Title: SBF1 SET binding factor 1, Chlorocebus sabaeus [A0A0D9QXV2]

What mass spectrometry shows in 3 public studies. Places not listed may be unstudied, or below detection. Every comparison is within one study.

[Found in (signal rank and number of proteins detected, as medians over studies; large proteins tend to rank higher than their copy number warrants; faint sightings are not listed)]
Vero E6 cells; rank 2100 of 5100 (2 studies, 1200 to 3000)
Vero E6 cells (Chlorocebus sabaeus with Severe acute respiratory syndrome coronavirus 2); rank 2900 of 5200 (2 studies, 2800 to 2900)
COS-7 cells; rank 5000 of 7900 (1 study)